## Caenorhabditis elegans adult lysate proteins captured by an unmodified RNA oligonucleotide bait versus streptavidin beads alone

Lysate from gravid adult C. elegans was incubated with a biotinylated 25-nucleotide RNA bait carrying ordinary, unmodified cytosines, and the bound proteins were captured on streptavidin magnetic beads. Beads incubated with lysate but no RNA served as the background control. This comparison shows which worm proteins bind this RNA sequence in general. It is the baseline against which baits carrying 5-methylcytosine or its oxidised derivatives are judged, to find proteins that read those modifications.

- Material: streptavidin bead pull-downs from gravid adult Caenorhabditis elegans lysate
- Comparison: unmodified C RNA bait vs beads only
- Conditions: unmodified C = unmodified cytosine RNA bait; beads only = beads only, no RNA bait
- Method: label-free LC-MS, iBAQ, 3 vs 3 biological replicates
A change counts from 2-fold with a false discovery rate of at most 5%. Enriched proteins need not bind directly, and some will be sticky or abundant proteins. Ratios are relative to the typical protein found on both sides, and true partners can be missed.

Of 1145 proteins compared, 77 were enriched.

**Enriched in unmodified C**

| gene name | protein name | factor | replicates agreeing | q |
| --- | --- | --- | --- | --- |
| CELE_Y53G8AR.9 | C3H1-type domain-containing protein | 3400× | 3/3 | 0.0008 |
| rnp-3 | RRM domain-containing protein | 120× | 3/3 | 0.002 |
| Y48A6B.3 | Putative H/ACA ribonucleoprotein complex subunit 2-like protein | 110× | 3/3 | 0.004 |
| garr-1 | Probable H/ACA ribonucleoprotein complex subunit 1-like protein | 61× | 3/3 | 0.006 |
| mog-2 | Probable U2 small nuclear ribonucleoprotein A' | 42× | 3/3 | 0.002 |
| dkc-1 | Putative H/ACA ribonucleoprotein complex subunit 4 | 37× | 3/3 | 0.004 |
| snu-13 | Small nuclear ribonucleoprotein associated homolog 13 | 29× | 3/3 | 0.002 |
| ztf-7 | Zinc finger protein ztf-7 | 29× | 3/3 | 0.006 |
| snr-1 | Small nuclear ribonucleoprotein Sm D3 | 24× | 3/3 | 0.03 |
| snr-6 | Probable small nuclear ribonucleoprotein E | 24× | 3/3 | 0.01 |
| ZK1127.5 | Probable RNA 3'-terminal phosphate cyclase-like protein | 17× | 3/3 | 0.02 |
| wago-1 | Argonaute protein wago-1 | 17× | 3/3 | 0.006 |
| CELE_Y61A9LA.10 | Bms1-type G domain-containing protein | 16× | 3/3 | 0.002 |
| nucl-1 | Nucleolin homolog 1 | 14× | 3/3 | 0.01 |
| let-355 | RNA helicase | 14× | 3/3 | 0.02 |
| nifk-1 | RRM domain-containing protein | 14× | 3/3 | 0.01 |
| smg-2 | Regulator of nonsense transcripts 1 | 11× | 3/3 | 0.02 |
| mrg-1 | Mortality factor related protein 1 | 10× | 3/3 | 0.04 |
| snr-3 | Probable small nuclear ribonucleoprotein Sm D1 | 10× | 3/3 | 0.005 |
| CELE_T01B7.5 | Sas10 C-terminal domain-containing protein | 9× | 3/3 | 0.03 |
| cey-3 | CSD domain-containing protein | 8.7× | 3/3 | 0.04 |
| D7SFK2 |  | 8.6× | 3/3 | 0.03 |
| CELE_Y23H5B.5 | U3 small nucleolar RNA-associated protein 15 homolog | 8.2× | 3/3 | 0.04 |
| casc-3 | Protein CASC3 | 6.8× | 3/3 | 0.03 |
| CELE_Y71F9AL.9 | CUE domain-containing protein | 6.5× | 3/3 | 0.02 |
| kars-1 | Lysine--tRNA ligase | 6.2× | 3/3 | 0.03 |
| larp-1 | La-related protein 1 | 5.9× | 3/3 | 0.03 |
| plp-1 | Transcriptional activator plp-1 | 5.7× | 3/3 | 0.03 |
| tmem-131 | Transmembrane protein 131 homolog | 5.6× | 3/3 | 0.04 |
| fib-1 | rRNA 2'-O-methyltransferase fibrillarin | 5.5× | 3/3 | 0.03 |
| nol-56 | Nucleolar protein 56 | 5.5× | 3/3 | 0.04 |
| iars-1 | Isoleucine--tRNA ligase, cytoplasmic | 5.2× | 3/3 | 0.03 |
| E02H1.1 | Probable dimethyladenosine transferase | 5.1× | 3/3 | 0.04 |
| nol-14 | Nucleolar protein 14 | 5.1× | 3/3 | 0.04 |
| lars-1 | Leucine--tRNA ligase | 5.1× | 3/3 | 0.04 |
| lpd-6 | Brix domain-containing protein | 5× | 3/3 | 0.03 |
| spk-1 | Serine/threonine-protein kinase spk-1 | 4.8× | 3/3 | 0.04 |
| ddx-23 | Probable ATP-dependent RNA helicase DDX23 | 4.7× | 3/3 | 0.04 |
| puf-12 | Pumilio domain-containing protein 12 | 4.4× | 3/3 | 0.05 |
| B0511.6 | ATP-dependent RNA helicase | 3.8× | 3/3 | 0.04 |

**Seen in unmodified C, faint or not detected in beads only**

| gene | description | replicates detected |
| --- | --- | --- |
| snr-5 | Probable small nuclear ribonucleoprotein F | 3/3 |
| mec-8 | Mec-8 protein | 3/3 |
| C50F4.12 | Transcription termination factor 3, mitochondrial | 3/3 |
| CELE_Y48G8AL.7 | Origin recognition complex subunit 6 | 3/3 |
| ssb-1 | Lupus La protein | 3/3 |
| hmg-11 | HMG | 3/3 |
| rnp-5 | RRM domain-containing protein | 3/3 |
| srlf-31 | SXP/RAL-2 family protein Ani s 5-like cation-binding domain-containing protein | 3/3 |
| rsp-4 | Probable splicing factor, arginine/serine-rich 4 | 3/3 |
| dlc-1 | Dynein light chain 1, cytoplasmic | 3/3 |
| rsp-1 | Probable splicing factor, arginine/serine-rich 1 | 3/3 |
| CELE_W04C9.4 | Uncharacterized protein | 3/3 |
| aly-3 | Chromatin target of PRMT1 protein C-terminal domain-containing protein | 3/3 |
| icp-1 | Inner centromere protein ARK-binding domain-containing protein | 3/3 |
| CELE_R09F10.3 | Mediator of RNA polymerase II transcription subunit 27 | 3/3 |
| F13E9.13 | Uncharacterized protein F13E9.13, mitochondrial | 3/3 |
| rsp-3 | Probable splicing factor, arginine/serine-rich 3 | 3/3 |
| smn-1 | Survival motor neuron protein | 3/3 |
| CELE_F18C12.3 | Serum response factor-binding protein 1 | 3/3 |
| CELE_ZK484.3 | Histone H1 | 3/3 |
| CELE_F10E7.5 | Ribosome assembly factor mrt4 | 3/3 |
| pwp-1 | WD_REPEATS_REGION domain-containing protein | 3/3 |
| pro-2 | Nucleolar complex protein 2 homolog | 3/3 |
| CELE_F53B6.4 | Major sperm protein | 3/3 |
| rbd-1 | RRM domain-containing protein | 3/3 |
| T07F12.1 | Steroid-phosphate phosphatase | 3/3 |
| CELE_T22B7.4 | SGF29 C-terminal domain-containing protein | 3/3 |
| CELE_W05F2.6 | RRM domain-containing protein | 3/3 |
| cdc-5l | Cell division cycle 5-like protein | 3/3 |
| nol-9 | Polynucleotide 5'-hydroxyl-kinase nol-9 | 3/3 |
| CELE_ZK1248.11 | E3 SUMO-protein ligase NSE2 | 3/3 |
| thoc-7 | THO complex subunit 7 homolog | 3/3 |
| thoc-1 | Death domain-containing protein | 3/3 |
| CELE_Y6B3B.9 | C2H2-type domain-containing protein | 3/3 |
| rsp-2 | Probable splicing factor, arginine/serine-rich 2 | 3/3 |
| met-1 | Histone-lysine N-methyltransferase | 3/3 |
| dxbp-1 | DNA/RNA-binding protein Kin17 WH-like domain-containing protein | 3/3 |

Most of the most enriched proteins are RNA-binding factors. They include H/ACA small nucleolar ribonucleoprotein components (DKC-1, GARR-1 and an Nhp2-like protein), Sm core proteins of spliceosomal snRNPs (SNR-1, SNR-3, SNR-6, with SNR-5 detected only with the bait), nucleolin, ribosome-biogenesis factors and SR splicing factors. These reflect binding to RNA in general, not to any particular cytosine modification, and a pull-down measures binding, not how abundant a protein is in the worm.